## Phosphoribosyl pyrophosphate synthetase associated protein 1 (PRPSAP1), Equus caballus

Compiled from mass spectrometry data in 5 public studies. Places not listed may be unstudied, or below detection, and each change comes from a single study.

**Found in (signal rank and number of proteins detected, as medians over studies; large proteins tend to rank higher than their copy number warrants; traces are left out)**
* left atrium | #1000 of 3100 (3 studies, 980 to 2500)
* endometrium | #880 of 2000 (1 study)
* right atrium | #1600 of 3900 (2 studies, 910 to 2300)
* left ventricle | #2000 of 3600 (2 studies, 1100 to 2900)
* right ventricle | #2600 of 4600 (1 study)
* superficial digital flexor tendon | #3000 of 4600 (1 study)